Title: CD99L2, CD99 antigen-like protein 2, Macaca mulatta

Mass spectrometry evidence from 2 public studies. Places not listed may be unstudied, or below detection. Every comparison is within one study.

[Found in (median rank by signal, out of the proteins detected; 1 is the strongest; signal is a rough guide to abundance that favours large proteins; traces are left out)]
* cerebrospinal fluid | no. 470 of 750 (1 study)
* hypothalamus | no. 1400 of 6100 (1 study)
* frontal pole | no. 2000 of 6000 (1 study)
* supramarginal gyrus | no. 2200 of 6200 (1 study)